# LOC_Os03g15740 Calcium-binding EF hand family protein, putative, expressed, Oryza sativa

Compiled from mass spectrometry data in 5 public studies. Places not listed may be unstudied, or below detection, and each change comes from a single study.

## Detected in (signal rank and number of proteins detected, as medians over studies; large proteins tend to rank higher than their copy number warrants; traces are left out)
  leaf  rank 940 of 4500 (2 studies, 770 to 1100)
  shoot (Oryza sativa with Rhizoctonia solani)  rank 1200 of 4300 (1 study)
  shoot  rank 1200 of 4300 (1 study)
  leaf (Oryza sativa with Magnaporthe oryzae)  rank 1200 of 2300 (1 study)
  seedling  rank 2700 of 4200 (1 study)

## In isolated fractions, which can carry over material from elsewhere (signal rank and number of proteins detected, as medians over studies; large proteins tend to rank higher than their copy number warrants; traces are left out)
  leaf, plasma membrane  rank 76 of 2000 (1 study)
  shoot, extracellular vesicles  rank 220 of 3900 (1 study)
  leaf sheath, plasma membrane  rank 170 of 1900 (1 study)
  shoot, extracellular vesicles (Oryza sativa with Rhizoctonia solani)  rank 250 of 3300 (1 study)
  etiolated seedling, plasma membrane  rank 170 of 1500 (1 study)